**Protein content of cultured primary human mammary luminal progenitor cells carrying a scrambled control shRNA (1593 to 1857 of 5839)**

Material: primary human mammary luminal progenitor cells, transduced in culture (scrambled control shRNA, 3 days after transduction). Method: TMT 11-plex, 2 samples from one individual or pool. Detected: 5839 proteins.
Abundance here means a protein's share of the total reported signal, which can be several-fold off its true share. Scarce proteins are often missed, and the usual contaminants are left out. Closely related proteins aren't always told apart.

GTPBP4 (GTP-binding protein 4): 0.013%; PPP4R1 (Serine/threonine-protein phosphatase 4 regulatory subunit 1): 0.013%; SDF4 (45 kDa calcium-binding protein): 0.013%; TNS4 (Tensin-4): 0.013%; PLS1 (Plastin-1): 0.013%; H2BC26 (Histone H2B type 3-B): 0.013%; NHERF2 (Na(+)/H(+) exchange regulatory cofactor NHE-RF2): 0.013%; SH3GLB1 (Endophilin-B1): 0.013%; FKBP1A (Peptidyl-prolyl cis-trans isomerase FKBP1A): 0.013%; GMDS (GDP-mannose 4,6 dehydratase): 0.013%; HSPA14 (Heat shock 70 kDa protein 14): 0.013%; ZC3H11A (Zinc finger CCCH domain-containing protein 11A): 0.013%; HMBS (Porphobilinogen deaminase): 0.013%; CCDC47 (PAT complex subunit CCDC47): 0.013%; SEPTIN10 (Septin-10): 0.013%; LZTFL1 (Leucine zipper transcription factor-like protein 1): 0.013%; PTGR1 (Prostaglandin reductase 1): 0.013%; ARID1A (AT-rich interactive domain-containing protein 1A): 0.013%; ESRP1 (Epithelial splicing regulatory protein 1): 0.013%; SEC22B (Vesicle-trafficking protein SEC22b): 0.013%; MPHOSPH10 (U3 small nucleolar ribonucleoprotein protein MPP10): 0.013%; BAZ1B (Tyrosine-protein kinase BAZ1B): 0.013%; DDX50 (ATP-dependent RNA helicase DDX50): 0.013%; INPP4B (Inositol polyphosphate 4-phosphatase type II): 0.013%; ATP6V1G1 (V-type proton ATPase subunit G 1): 0.013%.
CSTF1 (Cleavage stimulation factor subunit 1): 0.013%; ADSL (Adenylosuccinate lyase): 0.013%; PPIL1 (Peptidyl-prolyl cis-trans isomerase-like 1): 0.013%; TPD52L1 (Tumor protein D53): 0.013%; ANP32B (Acidic leucine-rich nuclear phosphoprotein 32 family member B): 0.013%; TBL2 (Transducin beta-like protein 2): 0.013%; FN3KRP (Ketosamine-3-kinase): 0.013%; BAG2 (BAG family molecular chaperone regulator 2): 0.013%; DDX27 (Probable ATP-dependent RNA helicase DDX27): 0.013%; ATOX1 (Copper transport protein ATOX1): 0.013%; USF1 (Upstream stimulatory factor 1): 0.013%; PMVK (Phosphomevalonate kinase): 0.013%; SRSF3 (Serine/arginine-rich splicing factor 3): 0.013%; FLOT1 (Flotillin-1): 0.013%; EIF2B3 (Translation initiation factor eIF2B subunit gamma): 0.013%; DDOST (Dolichyl-diphosphooligosaccharide--protein glycosyltransferase 48 kDa subunit): 0.013%; SERF2 (Small EDRK-rich factor 2): 0.013%; MAD1L1 (Mitotic spindle assembly checkpoint protein MAD1): 0.013%; ACTR10 (Actin-related protein 10): 0.013%; CAV1 (Caveolin-1): 0.013%; GCC2 (GRIP and coiled-coil domain-containing protein 2): 0.013%; SUPT6H (Transcription elongation factor SPT6): 0.013%; CCDC9B (Coiled-coil domain-containing protein 9B): 0.013%; LSM7 (U6 snRNA-associated Sm-like protein LSm7): 0.013%; MUC1 (Mucin-1): 0.013%.
AP1G1 (AP-1 complex subunit gamma-1): 0.013%; UBFD1 (Ubiquitin domain-containing protein UBFD1): 0.013%; CYB5R3 (NADH-cytochrome b5 reductase 3): 0.013%; NDUFS3 (NADH dehydrogenase [ubiquinone] iron-sulfur protein 3, mitochondrial): 0.013%; APRT (Adenine phosphoribosyltransferase): 0.013%; BLMH (Bleomycin hydrolase): 0.013%; RAB21 (Ras-related protein Rab-21): 0.013%; LYPLA2 (Acyl-protein thioesterase 2): 0.013%; PRPF4 (U4/U6 small nuclear ribonucleoprotein Prp4): 0.013%; NAT10 (RNA cytidine acetyltransferase): 0.013%; CARHSP1 (Calcium-regulated heat-stable protein 1): 0.013%; PHF3 (PHD finger protein 3): 0.013%; CDC73 (Parafibromin): 0.013%; DDAH2 (Putative hydrolase DDAH2): 0.013%; RBM10 (RNA-binding protein 10): 0.013%; UFD1 (Ubiquitin recognition factor in ER-associated degradation protein 1): 0.013%; LAMC1 (Laminin subunit gamma-1): 0.013%; AFG3L2 (Mitochondrial inner membrane m-AAA protease component AFG3L2): 0.013%; PPIC (Peptidyl-prolyl cis-trans isomerase C): 0.013%; RTKN (Rhotekin): 0.013%; PSME3IP1 (PSME3-interacting protein): 0.013%; MYCBP (c-Myc-binding protein): 0.013%; ARHGAP21 (Rho GTPase-activating protein 21): 0.013%; EPS15 (Epidermal growth factor receptor substrate 15): 0.013%; PNPT1 (Polyribonucleotide nucleotidyltransferase 1, mitochondrial): 0.013%.
NDUFB9 (NADH dehydrogenase [ubiquinone] 1 beta subcomplex subunit 9): 0.013%; LZIC (Protein LZIC): 0.013%; DUSP3 (Dual specificity protein phosphatase 3): 0.013%; RPS27 (Small ribosomal subunit protein eS27): 0.013%; STX7 (Syntaxin-7): 0.013%; TRMT10C (tRNA methyltransferase 10 homolog C): 0.013%; FKBP10 (Peptidyl-prolyl cis-trans isomerase FKBP10): 0.013%; LSM14A (Protein LSM14 homolog A): 0.013%; ABI1 (Abl interactor 1): 0.013%; RELA (Transcription factor p65): 0.013%; MIA2 (Melanoma inhibitory activity protein 2): 0.013%; HDAC2 (Histone deacetylase 2): 0.013%; YBX3 (Y-box-binding protein 3): 0.013%; CETN2 (Centrin-2): 0.012%; BOD1L1 (Biorientation of chromosomes in cell division protein 1-like 1): 0.012%; NUP88 (Nuclear pore complex protein Nup88): 0.012%; CERT1 (Ceramide transfer protein): 0.012%; FAM50A (Protein FAM50A): 0.012%; SF3B6 (Splicing factor 3B subunit 6): 0.012%; SDCBP (Syntenin-1): 0.012%; GRB2 (Growth factor receptor-bound protein 2): 0.012%; VPS35 (Vacuolar protein sorting-associated protein 35): 0.012%; HAGH (Hydroxyacylglutathione hydrolase, mitochondrial): 0.012%; ABR (Active breakpoint cluster region-related protein): 0.012%; PAFAH1B2 (Platelet-activating factor acetylhydrolase IB subunit alpha2): 0.012%.
PAFAH1B3 (Platelet-activating factor acetylhydrolase IB subunit alpha1): 0.012%; BTF3L4 (Transcription factor BTF3 homolog 4): 0.012%; UBR4 (E3 ubiquitin-protein ligase UBR4): 0.012%; DCUN1D1 (DCN1-like protein 1): 0.012%; SNRPB2 (U2 small nuclear ribonucleoprotein B''): 0.012%; SEC23A (Protein transport protein Sec23A): 0.012%; KIF23 (Kinesin-like protein KIF23): 0.012%; PLCG1 (1-phosphatidylinositol 4,5-bisphosphate phosphodiesterase gamma-1): 0.012%; SEPHS1 (Selenide, water dikinase 1): 0.012%; RBM3 (RNA-binding protein 3): 0.012%; DHX30 (ATP-dependent RNA helicase DHX30): 0.012%; NSD2 (Histone-lysine N-methyltransferase NSD2): 0.012%; WDR5 (WD repeat-containing protein 5): 0.012%; EIF1B (Eukaryotic translation initiation factor 1b): 0.012%; MYD88 (Myeloid differentiation primary response protein MyD88): 0.012%; PDS5A (Sister chromatid cohesion protein PDS5 homolog A): 0.012%; PYCR1 (Pyrroline-5-carboxylate reductase 1, mitochondrial): 0.012%; ATL3 (Atlastin-3): 0.012%; DBT (Lipoamide acyltransferase component of branched-chain alpha-keto acid dehydrogenase complex, mitochondrial): 0.012%; MRPL3 (Large ribosomal subunit protein uL3m): 0.012%; MAP1S (Microtubule-associated protein 1S): 0.012%; CLIC3 (Chloride intracellular channel protein 3): 0.012%; WBP11 (WW domain-binding protein 11): 0.012%; MTCL1 (Microtubule cross-linking factor 1): 0.012%; UBL5 (Ubiquitin-like protein 5): 0.012%.
TACC1 (Transforming acidic coiled-coil-containing protein 1): 0.012%; GNG12 (Guanine nucleotide-binding protein G(I)/G(S)/G(O) subunit gamma-12): 0.012%; PPP2CA (Serine/threonine-protein phosphatase 2A catalytic subunit alpha isoform): 0.012%; FKBP15 (FK506-binding protein 15): 0.012%; BZW2 (eIF5-mimic protein 1): 0.012%; NUDCD1 (NudC domain-containing protein 1): 0.012%; SRGAP2 (SLIT-ROBO Rho GTPase-activating protein 2): 0.012%; SCRIB (Protein scribble homolog): 0.012%; KPNA4 (Importin subunit alpha-3): 0.012%; CTSA (Lysosomal protective protein): 0.012%; PRKCD (Protein kinase C delta type): 0.012%; ELP1 (Elongator complex protein 1): 0.012%; HTATIP2 (Protein HTATIP2): 0.012%; CCDC93 (Coiled-coil domain-containing protein 93): 0.012%; CLUH (Clustered mitochondria protein homolog): 0.012%; XIAP (E3 ubiquitin-protein ligase XIAP): 0.012%; ASAH1 (Acid ceramidase): 0.012%; ZFP36L1 (mRNA decay activator protein ZFP36L1): 0.012%; ATP6V1D (V-type proton ATPase subunit D): 0.012%; SNRNP40 (U5 small nuclear ribonucleoprotein 40 kDa protein): 0.012%; EFL1 (Elongation factor-like GTPase 1): 0.012%; TBCC (Tubulin-specific chaperone C): 0.012%; AGO2 (Protein argonaute-2): 0.012%; NECAP2 (Adaptin ear-binding coat-associated protein 2): 0.012%; PPP4R2 (Serine/threonine-protein phosphatase 4 regulatory subunit 2): 0.012%.
AP1B1 (AP-1 complex subunit beta-1): 0.012%; UTP4 (U3 small nucleolar RNA-associated protein 4 homolog): 0.012%; NEMF (Ribosome quality control complex subunit NEMF): 0.012%; NEK7 (Serine/threonine-protein kinase Nek7): 0.012%; EXOC2 (Exocyst complex component 2): 0.012%; DBI (Acyl-CoA-binding protein): 0.012%; BAG6 (Large proline-rich protein BAG6): 0.012%; GOLM1 (Golgi membrane protein 1): 0.012%; SUN2 (SUN domain-containing protein 2): 0.012%; UMPS (Uridine 5'-monophosphate synthase): 0.012%; ACAD9 (Complex I assembly factor ACAD9, mitochondrial): 0.012%; RAB2A (Ras-related protein Rab-2A): 0.012%; CDK12 (Cyclin-dependent kinase 12): 0.012%; ASH2L (Set1/Ash2 histone methyltransferase complex subunit ASH2): 0.012%; HAT1 (Histone acetyltransferase type B catalytic subunit): 0.012%; SLC4A1AP (Kanadaptin): 0.012%; HSD17B12 (Very-long-chain 3-oxoacyl-CoA reductase): 0.012%; MRPL11 (Large ribosomal subunit protein uL11m): 0.012%; CRKL (Crk-like protein): 0.012%; IMPA1 (Inositol monophosphatase 1): 0.012%; RAD21 (Double-strand-break repair protein rad21 homolog): 0.012%; GSK3B (Glycogen synthase kinase-3 beta): 0.012%; HTATSF1 (17S U2 SnRNP complex component HTATSF1): 0.012%; MVD (Diphosphomevalonate decarboxylase): 0.012%; ACOX1 (Peroxisomal acyl-coenzyme A oxidase 1): 0.012%.
ACSF2 (Medium-chain acyl-CoA ligase ACSF2, mitochondrial): 0.012%; PHF5A (PHD finger-like domain-containing protein 5A): 0.012%; ARPC1A (Actin-related protein 2/3 complex subunit 1A): 0.012%; CPSF7 (Cleavage and polyadenylation specificity factor subunit 7): 0.012%; RHEB (GTP-binding protein Rheb): 0.012%; WDR3 (WD repeat-containing protein 3): 0.012%; MPST (3-mercaptopyruvate sulfurtransferase): 0.012%; HMGCL (Hydroxymethylglutaryl-CoA lyase, mitochondrial): 0.012%; PFDN4 (Prefoldin subunit 4): 0.012%; UBE2K (Ubiquitin-conjugating enzyme E2 K): 0.012%; EIF2B4 (Translation initiation factor eIF2B subunit delta): 0.011%; TLN2 (Talin-2): 0.011%; NUB1 (NEDD8 ultimate buster 1): 0.011%; RBM8A (RNA-binding protein 8A): 0.011%; NUP155 (Nuclear pore complex protein Nup155): 0.011%; EMG1 (Ribosomal RNA small subunit methyltransferase NEP1): 0.011%; CBR3 (Carbonyl reductase [NADPH] 3): 0.011%; SKIC8 (Superkiller complex protein 8): 0.011%; PRKRA (Interferon-inducible double-stranded RNA-dependent protein kinase activator A): 0.011%; NELFE (Negative elongation factor E): 0.011%; CCDC9 (Coiled-coil domain-containing protein 9): 0.011%; TTC9 (Tetratricopeptide repeat protein 9A): 0.011%; UBTF (Nucleolar transcription factor 1): 0.011%; COX5B (Cytochrome c oxidase subunit 5B, mitochondrial): 0.011%; TUBB2A (Tubulin beta-2A chain): 0.011%.
PPP1R2 (Protein phosphatase inhibitor 2): 0.011%; OXCT1 (Succinyl-CoA:3-ketoacid coenzyme A transferase 1, mitochondrial): 0.011%; LSM2 (U6 snRNA-associated Sm-like protein LSm2): 0.011%; GLB1 (Beta-galactosidase): 0.011%; ASL (Argininosuccinate lyase): 0.011%; RABEP1 (Rab GTPase-binding effector protein 1): 0.011%; CLPB (Mitochondrial disaggregase): 0.011%; COX7A2 (Cytochrome c oxidase subunit 7A2, mitochondrial): 0.011%; CC2D1B (Coiled-coil and C2 domain-containing protein 1B): 0.011%; SLAIN2 (SLAIN motif-containing protein 2): 0.011%; BLVRA (Biliverdin reductase A): 0.011%; PCYOX1 (Prenylcysteine oxidase 1): 0.011%; SNX4 (Sorting nexin-4): 0.011%; CLASP2 (CLIP-associating protein 2): 0.011%; ATG3 (Ubiquitin-like-conjugating enzyme ATG3): 0.011%; PPFIA1 (Liprin-alpha-1): 0.011%; PAM16 (Mitochondrial import inner membrane translocase subunit TIM16): 0.011%; EIF2B1 (Translation initiation factor eIF2B subunit alpha): 0.011%; NRBP1 (Nuclear receptor-binding protein): 0.011%; ETHE1 (Persulfide dioxygenase ETHE1, mitochondrial): 0.011%; TIA1 (Cytotoxic granule associated RNA binding protein TIA1): 0.011%; GADD45GIP1 (Large ribosomal subunit protein mL64): 0.011%; PSIP1 (PC4 and SFRS1-interacting protein): 0.011%; ZPR1 (Zinc finger protein ZPR1): 0.011%; SEH1L (Nucleoporin SEH1): 0.011%.
WDR12 (Ribosome biogenesis protein WDR12): 0.011%; ADNP (Activity-dependent neuroprotector homeobox protein): 0.011%; CNOT2 (CCR4-NOT transcription complex subunit 2): 0.011%; CRNKL1 (Crooked neck-like protein 1): 0.011%; PPWD1 (Peptidylprolyl isomerase domain and WD repeat-containing protein 1): 0.011%; GLRX5 (Glutaredoxin-related protein 5, mitochondrial): 0.011%; PPME1 (Protein phosphatase methylesterase 1): 0.011%; MRPL1 (Large ribosomal subunit protein uL1m): 0.011%; SDF2 (Stromal cell-derived factor 2): 0.011%; UBE3A (Ubiquitin-protein ligase E3A): 0.011%; SPTLC2 (Serine palmitoyltransferase 2): 0.011%; TACC3 (Transforming acidic coiled-coil-containing protein 3): 0.011%; YTHDF2 (YTH domain-containing family protein 2): 0.011%; RAC2 (Ras-related C3 botulinum toxin substrate 2): 0.011%; ZCCHC8 (Zinc finger CCHC domain-containing protein 8): 0.011%; STAMBP (STAM-binding protein): 0.011%; TXLNG (Gamma-taxilin): 0.011%; NDUFA7 (NADH dehydrogenase [ubiquinone] 1 alpha subcomplex subunit 7): 0.011%; TSR1 (Pre-rRNA-processing protein TSR1 homolog): 0.011%; BOP1 (Ribosome biogenesis protein BOP1): 0.011%; NUCB2 (Nucleobindin-2): 0.011%; TSFM (Elongation factor Ts, mitochondrial): 0.011%; RTF2 (Replication termination factor 2): 0.011%; PFDN5 (Prefoldin subunit 5): 0.011%; VPS25 (Vacuolar protein-sorting-associated protein 25): 0.011%.
RANBP3 (Ran-binding protein 3): 0.011%; CCAR1 (Cell division cycle and apoptosis regulator protein 1): 0.011%; ATP1B1 (Sodium/potassium-transporting ATPase subunit beta-1): 0.011%; MOGS (Mannosyl-oligosaccharide glucosidase): 0.011%; ARHGEF28 (Rho guanine nucleotide exchange factor 28): 0.011%; MRPS27 (Small ribosomal subunit protein mS27): 0.011%; POLD1 (DNA polymerase delta catalytic subunit): 0.011%; DERA (Deoxyribose-phosphate aldolase): 0.011%; ACY1 (Aminoacylase-1): 0.011%; YME1L1 (ATP-dependent zinc metalloprotease YME1L1): 0.011%; COX4I1 (Cytochrome c oxidase subunit 4 isoform 1, mitochondrial): 0.011%; PUM1 (Pumilio homolog 1): 0.011%; PPP3R1 (Calcineurin subunit B type 1): 0.011%; MYLK (Myosin light chain kinase, smooth muscle): 0.011%; SRPK1 (SRSF protein kinase 1): 0.011%.